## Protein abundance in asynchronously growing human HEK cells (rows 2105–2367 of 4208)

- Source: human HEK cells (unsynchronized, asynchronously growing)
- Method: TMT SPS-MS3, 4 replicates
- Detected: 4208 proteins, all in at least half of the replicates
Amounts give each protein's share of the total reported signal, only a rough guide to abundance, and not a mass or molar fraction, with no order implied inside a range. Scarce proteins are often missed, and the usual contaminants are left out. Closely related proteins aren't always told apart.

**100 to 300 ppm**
gene	accession	protein name
AAK1	Q2M2I8	AP2-associated protein kinase 1
ACP1	P24666	Low molecular weight phosphotyrosine protein phosphatase
AGO2	Q9UKV8	Protein argonaute-2
ALAS1	P13196	5-aminolevulinate synthase, non-specific, mitochondrial
ALDH6A1	Q02252	Methylmalonate-semialdehyde/malonate-semialdehyde dehydrogenase [acylating], mitochondrial
ANO6	Q4KMQ2	Anoctamin-6
APP	P05067	Amyloid-beta precursor protein
ARHGAP35	Q9NRY4	Rho GTPase-activating protein 35
ARHGEF2	V9GYM8	Rho guanine nucleotide exchange factor 2
ARPC1B	O15143	Actin-related protein 2/3 complex subunit 1B
ASCC1	Q8N9N2	Activating signal cointegrator 1 complex subunit 1
ATPAF2	Q8N5M1	ATP synthase mitochondrial F1 complex assembly factor 2
BAG6	P46379	Large proline-rich protein BAG6
BPTF	Q12830	Nucleosome-remodeling factor subunit BPTF
CAMK2G	Q13555	Calcium/calmodulin-dependent protein kinase type II subunit gamma
CBX3	Q13185	Chromobox protein homolog 3
CCDC91	Q7Z6B0	Coiled-coil domain-containing protein 91
CMBL	Q96DG6	Carboxymethylenebutenolidase homolog
CRK	P46108	Adapter molecule crk
CTSC	P53634	Dipeptidyl peptidase 1
CXorf38	Q8TB03	Uncharacterized protein CXorf38
DDX51	Q8N8A6	ATP-dependent RNA helicase DDX51
DHODH	Q02127	Dihydroorotate dehydrogenase (quinone), mitochondrial
DHX16	O60231	Pre-mRNA-splicing factor ATP-dependent RNA helicase DHX16
EDF1	O60869	Endothelial differentiation-related factor 1
EFCAB3	Q8N7B9	EF-hand calcium-binding domain-containing protein 3
EIF3J	O75822	Eukaryotic translation initiation factor 3 subunit J
ENOPH1	Q9UHY7	Enolase-phosphatase E1
EXOC5	A0A0A0MSI8	Exocyst complex component 5
EXOSC6	Q5RKV6	Exosome complex component MTR3
FASTKD2	Q9NYY8	FAST kinase domain-containing protein 2, mitochondrial
FNBP1	Q96RU3	Formin-binding protein 1
FRMD5	Q7Z6J6	FERM domain-containing protein 5
FTO	A0A1B0GVH5	Alpha-ketoglutarate-dependent dioxygenase FTO
GID4	Q8IVV7	Glucose-induced degradation protein 4 homolog
GRPEL2	Q8TAA5	GrpE protein homolog 2, mitochondrial
GYS1	P13807	Glycogen [starch] synthase, muscle
HTATSF1	O43719	17S U2 SnRNP complex component HTATSF1
ILKAP	Q9H0C8	Integrin-linked kinase-associated serine/threonine phosphatase 2C
INF2	Q27J81	Inverted formin-2
INTS1	Q8N201	Integrator complex subunit 1
KRAS	P01116	GTPase KRas
LAMP1	P11279	Lysosome-associated membrane glycoprotein 1
LAMTOR1	Q6IAA8	Ragulator complex protein LAMTOR1
LRCH3	Q96II8	DISP complex protein LRCH3
LRRFIP1	Q32MZ4	Leucine-rich repeat flightless-interacting protein 1
LYRM4	F5H189	LYR motif-containing protein 4
MAD2L1	Q13257	Mitotic spindle assembly checkpoint protein MAD2A
MAOA	P21397	Amine oxidase [flavin-containing] A
MAP2K4	P45985	Dual specificity mitogen-activated protein kinase kinase 4
MARCKS	P29966	Myristoylated alanine-rich C-kinase substrate
MCU	Q8NE86	Calcium uniporter protein, mitochondrial
MELK	Q14680	Maternal embryonic leucine zipper kinase
MORC2	Q9Y6X9	ATPase MORC2
MRPL22	J3KQY1	39S ribosomal protein L22, mitochondrial
MRPS9	P82933	Small ribosomal subunit protein uS9m
NDUFA10	E7ESZ7	NADH dehydrogenase [ubiquinone] 1 alpha subcomplex subunit 10, mitochondrial
NEDD8-MDP1	E9PL57	NEDD8-MDP1 readthrough
NELFE	P18615	Negative elongation factor E
NFU1	Q9UMS0	NFU1 iron-sulfur cluster scaffold homolog, mitochondrial
NIPSNAP3A	Q9UFN0	Protein NipSnap homolog 3A
NUDT9	Q9BW91	ADP-ribose pyrophosphatase, mitochondrial
NUP37	Q8NFH4	Nucleoporin Nup37
PALLD	Q8WX93	Palladin
PCCB	E7EX59	Propionyl-CoA carboxylase beta chain, mitochondrial
PDCD5	O14737	Programmed cell death protein 5
PFDN1	O60925	Prefoldin subunit 1
PGRMC2	O15173	Membrane-associated progesterone receptor component 2
PHKB	Q93100	Phosphorylase b kinase regulatory subunit beta
PI4KA	P42356	Phosphatidylinositol 4-kinase alpha
PLEKHF2	Q9H8W4	Pleckstrin homology domain-containing family F member 2
POMK	Q9H5K3	Protein O-mannose kinase
POU2F1	P14859	POU domain, class 2, transcription factor 1
PPIP5K2	A0A087WZV0	Inositol hexakisphosphate and diphosphoinositol-pentakisphosphate kinase
PPP3CA	Q08209	Protein phosphatase 3 catalytic subunit alpha
PRKAR2A	P13861	cAMP-dependent protein kinase type II-alpha regulatory subunit
PSMD10	O75832	26S proteasome non-ATPase regulatory subunit 10
PTK2	E7ESA6	Focal adhesion kinase 1
RAB18	Q9NP72	Ras-related protein Rab-18
RALA	P11233	Ras-related protein Ral-A
RAP1A	P62834	Ras-related protein Rap-1A
RBBP7	Q16576	Histone-binding protein RBBP7
RHOA	P61586	Transforming protein RhoA
RHOG	P84095	Rho-related GTP-binding protein RhoG
RPS21	P63220	Small ribosomal subunit protein eS21
SCRN1	Q12765	Secernin-1
SERPINE2	P07093	Glia-derived nexin
SETD7	Q8WTS6	Histone-lysine N-methyltransferase SETD7
SF3B4	Q15427	Splicing factor 3B subunit 4
SLC4A2	P04920	Anion exchange protein 2
SNRPA1	P09661	U2 small nuclear ribonucleoprotein A'
SNRPF	P62306	Small nuclear ribonucleoprotein F
SNX7	Q9UNH6	Sorting nexin-7
SPINT1	O43278	Kunitz-type protease inhibitor 1
SQOR	Q9Y6N5	Sulfide:quinone oxidoreductase, mitochondrial
SRSF2	Q01130	Serine/arginine-rich splicing factor 2
SUCLA2	A0A2R8Y6Y7	Succinate--CoA ligase
SUDS3	Q9H7L9	Sin3 histone deacetylase corepressor complex component SDS3
SYPL1	Q16563	Synaptophysin-like protein 1
TACC2	O95359	Transforming acidic coiled-coil-containing protein 2
TFB2M	Q9H5Q4	Dimethyladenosine transferase 2, mitochondrial
TPMT	P51580	Thiopurine S-methyltransferase
TRIR	Q9BQ61	Telomerase RNA component interacting RNase
TRMT6	Q9UJA5	tRNA (adenine(58)-N(1))-methyltransferase non-catalytic subunit TRM6
TTC1	Q99614	Tetratricopeptide repeat protein 1
UACA	Q9BZF9	Uveal autoantigen with coiled-coil domains and ankyrin repeats
UBAP2	Q5T6F2	Ubiquitin-associated protein 2
UBE2E3	Q969T4	Ubiquitin-conjugating enzyme E2 E3
UBR1	Q8IWV7	E3 ubiquitin-protein ligase UBR1
USP48	Q86UV5	Ubiquitin carboxyl-terminal hydrolase 48
VPS29	F8VXU5	Vacuolar protein sorting-associated protein 29
WBP2	Q969T9	WW domain-binding protein 2
WDR26	Q9H7D7	WD repeat-containing protein 26

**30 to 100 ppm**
gene	accession	protein
AAAS	Q9NRG9	Aladin
ABHD14B	Q96IU4	Putative protein-lysine deacylase ABHD14B
ACAT2	Q9BWD1	Acetyl-CoA acetyltransferase, cytosolic
ACSL4	O60488	Long-chain-fatty-acid--CoA ligase 4
AGO1	Q9UL18	Protein argonaute-1
AHCTF1	Q8WYP5	Protein ELYS
AKT1	P31749	RAC-alpha serine/threonine-protein kinase
ARGLU1	Q9NWB6	Arginine and glutamate-rich protein 1
ARID2	Q68CP9	AT-rich interactive domain-containing protein 2
ATP6V0A1	Q93050	V-type proton ATPase 116 kDa subunit a 1
ATP6V1E1	P36543	V-type proton ATPase subunit E 1
BAZ1A	Q9NRL2	Bromodomain adjacent to zinc finger domain protein 1A
CAMK1D	Q8IU85	Calcium/calmodulin-dependent protein kinase type 1D
CD46	P15529	Membrane cofactor protein
CDK6	Q00534	Cyclin-dependent kinase 6
CHAF1A	Q13111	Chromatin assembly factor 1 subunit A
CLPB	Q9H078	Mitochondrial disaggregase
COG4	J3KNI1	Conserved oligomeric Golgi complex subunit 4
COG7	P83436	Conserved oligomeric Golgi complex subunit 7
COPE	M0QXB4	Coatomer protein complex, subunit epsilon, isoform CRA_g
COQ9	O75208	Ubiquinone biosynthesis protein COQ9, mitochondrial
CTH	P32929	Cystathionine gamma-lyase
DCAF13	A0A087WT20	DDB1- and CUL4-associated factor 13
DCUN1D5	Q9BTE7	DCN1-like protein 5
DDHD1	Q8NEL9	Phospholipase DDHD1
DDX31	Q9H8H2	ATP-dependent DNA helicase DDX31
DNAJC13	O75165	DnaJ homolog subfamily C member 13
DNPH1	H0Y8X4	2'-deoxynucleoside 5'-phosphate N-hydrolase 1
EFL1	Q7Z2Z2	Elongation factor-like GTPase 1
EIF2B5	A0A3B3IUB1	Translation initiation factor eIF-2B subunit epsilon
EIF2D	P41214	Eukaryotic translation initiation factor 2D
EIPR1	A8MUM1	EARP and GARP complex-interacting protein 1
EML2	O95834	Echinoderm microtubule-associated protein-like 2
ENDOD1	O94919	Endonuclease domain-containing 1 protein
ENSA	Q5T5H1	Alpha-endosulfine
EP400	Q96L91	E1A-binding protein p400
EXOSC5	Q9NQT4	Exosome complex component RRP46
FAM162A	Q96A26	Protein FAM162A
FAM98A	Q8NCA5	Protein FAM98A
FKBP1A	P62942	Peptidyl-prolyl cis-trans isomerase FKBP1A
FRYL	O94915	Protein furry homolog-like
GCLM	P48507	Glutamate--cysteine ligase regulatory subunit
GNL1	P36915	Guanine nucleotide-binding protein-like 1
GPX1	P07203	Glutathione peroxidase 1
GRSF1	Q12849	G-rich sequence factor 1
GTF3C5	Q9Y5Q8	General transcription factor 3C polypeptide 5
GYG1	P46976	Glycogenin-1
H3C1	P68431	Histone H3.1
HERC1	Q15751	Probable E3 ubiquitin-protein ligase HERC1
HERC5	Q9UII4	E3 ISG15--protein ligase HERC5
HIP1	O00291	Huntingtin-interacting protein 1
INTS14	B4DJL6	Integrator complex subunit 14
ITPRID2	P28290	Protein ITPRID2
JPT2	Q9H910	Jupiter microtubule associated homolog 2
KAT8	Q9H7Z6	Histone acetyltransferase KAT8
KDM3A	F5H070	Lysine-specific demethylase 3A
KITLG	P21583	Kit ligand
KPNA1	P52294	Importin subunit alpha-5
KPNA4	O00629	Importin subunit alpha-3
L3MBTL3	Q96JM7	Lethal(3)malignant brain tumor-like protein 3
LAD1	E9PDI4	Ladinin-1
LPCAT1	Q8NF37	Lysophosphatidylcholine acyltransferase 1
LSS	P48449	Lanosterol synthase
MALT1	Q9UDY8	Mucosa-associated lymphoid tissue lymphoma translocation protein 1
MAP1A	E9PGC8	Microtubule-associated protein 1A
MAPKAPK2	P49137	MAP kinase-activated protein kinase 2
MARF1	Q9Y4F3	Meiosis regulator and mRNA stability factor 1
MAVS	Q7Z434	Mitochondrial antiviral-signaling protein
MCAM	P43121	Cell surface glycoprotein MUC18
MED14	O60244	Mediator of RNA polymerase II transcription subunit 14
MMACHC	Q9Y4U1	Cyanocobalamin reductase / alkylcobalamin dealkylase
MPHOSPH6	Q99547	M-phase phosphoprotein 6
MRE11	P49959	Double-strand break repair protein MRE11
MRPL15	Q9P015	Large ribosomal subunit protein uL15m
MRPL47	Q9HD33	Large ribosomal subunit protein uL29m
MRPL57	Q9BQC6	Large ribosomal subunit protein mL63
MSI1	O43347	RNA-binding protein Musashi homolog 1
NANS	Q9NR45	N-acetylneuraminate-9-phosphate synthase
NDC1	Q9BTX1	Nucleoporin NDC1
NDUFA5	Q16718	NADH dehydrogenase [ubiquinone] 1 alpha subcomplex subunit 5
NDUFV3	P56181	NADH dehydrogenase [ubiquinone] flavoprotein 3, mitochondrial
NFATC2IP	Q8NCF5	NFATC2-interacting protein
NIBAN2	Q96TA1	Protein Niban 2
OAS3	Q9Y6K5	2'-5'-oligoadenylate synthase 3
OGFR	Q9NZT2	Opioid growth factor receptor
PAFAH1B3	Q15102	Platelet-activating factor acetylhydrolase IB subunit alpha1
PBDC1	Q9BVG4	Protein PBDC1
PC	P11498	Pyruvate carboxylase, mitochondrial
PDHX	O00330	Pyruvate dehydrogenase protein X component, mitochondrial
PEPD	P12955	Xaa-Pro dipeptidase
PGP	A6NDG6	Glycerol-3-phosphate phosphatase
PI4K2A	Q9BTU6	Phosphatidylinositol 4-kinase type 2-alpha
PIN4	Q9Y237	Peptidyl-prolyl cis-trans isomerase NIMA-interacting 4
PKN1	Q16512	Serine/threonine-protein kinase N1
PLBD2	Q8NHP8	Putative phospholipase B-like 2
PLEK2	Q9NYT0	Pleckstrin-2
PLOD3	O60568	Multifunctional procollagen lysine hydroxylase and glycosyltransferase LH3
PML	P29590	Protein PML
POLR1E	Q9GZS1	DNA-directed RNA polymerase I subunit RPA49
PON2	A0A0J9YXF2	Paraoxonase 2, isoform CRA_a
PRPF38B	Q5VTL8	Pre-mRNA-splicing factor 38B
PUS1	Q9Y606	Pseudouridylate synthase 1 homolog
PYCR2	Q96C36	Pyrroline-5-carboxylate reductase 2
RAB23	Q9ULC3	Ras-related protein Rab-23
RAB35	Q15286	Ras-related protein Rab-35
RAP2B	P61225	Ras-related protein Rap-2b
RBM8A	Q9Y5S9	RNA-binding protein 8A
RCOR3	Q9P2K3	REST corepressor 3
RINT1	Q6NUQ1	RAD50-interacting protein 1
ROCK1	Q13464	Rho-associated protein kinase 1
RPAP1	Q9BWH6	RNA polymerase II-associated protein 1
RPS27L	H0YMV8	40S ribosomal protein S27
RRM2B	Q7LG56	Ribonucleoside-diphosphate reductase subunit M2 B
S100A4	P26447	Protein S100-A4
S100A6	P06703	Protein S100-A6
SACM1L	Q9NTJ5	Phosphatidylinositol-3-phosphatase SAC1
SAMHD1	Q9Y3Z3	Deoxynucleoside triphosphate triphosphohydrolase SAMHD1
SDHA	P31040	Succinate dehydrogenase [ubiquinone] flavoprotein subunit, mitochondrial
SF3B6	Q9Y3B4	Splicing factor 3B subunit 6
SIGMAR1	Q99720	Sigma non-opioid intracellular receptor 1
SLC25A19	Q9HC21	Mitochondrial thiamine pyrophosphate carrier
SLC38A2	Q96QD8	Sodium-coupled neutral amino acid symporter 2
SLFN5	Q08AF3	Schlafen family member 5
SLK	Q9H2G2	STE20-like serine/threonine-protein kinase
SLX9	Q9NSI2	Ribosome biogenesis protein SLX9 homolog
SMARCB1	Q12824	SWI/SNF-related matrix-associated actin-dependent regulator of chromatin subfamily B member 1
SNRPB	P14678	Small nuclear ribonucleoprotein-associated proteins B and B'
STK3	Q13188	Serine/threonine-protein kinase 3
STRN3	Q13033	Striatin-3
TEX10	Q9NXF1	Testis-expressed protein 10
TMED9	Q9BVK6	Transmembrane emp24 domain-containing protein 9
TMEM11	P17152	Transmembrane protein 11, mitochondrial
TMEM17	Q86X19	Transmembrane protein 17
TMEM205	Q6UW68	Transmembrane protein 205
TPM2	A7XZE4	Beta tropomyosin isoform
TRAPPC11	Q7Z392	Trafficking protein particle complex subunit 11
TRIO	O75962	Triple functional domain protein
TTC19	Q6DKK2	Tetratricopeptide repeat protein 19, mitochondrial
TTI2	Q6NXR4	TELO2-interacting protein 2
TWF2	Q6IBS0	Twinfilin-2
UBA3	Q8TBC4	NEDD8-activating enzyme E1 catalytic subunit
UBE2G1	P62253	Ubiquitin-conjugating enzyme E2 G1
UPF2	Q9HAU5	Regulator of nonsense transcripts 2
URB2	Q14146	Unhealthy ribosome biogenesis protein 2 homolog
UTP18	Q9Y5J1	U3 small nucleolar RNA-associated protein 18 homolog
VKORC1L1	A0A3B3ISV4	Vitamin K epoxide reductase complex subunit 1-like protein 1
WASF1	Q92558	Actin-binding protein WASF1
ZC3HC1	Q86WB0	Zinc finger C3HC-type protein 1
ZNF598	Q86UK7	E3 ubiquitin-protein ligase ZNF598
ZNG1A	Q9BRT8	Zinc-regulated GTPase metalloprotein activator 1A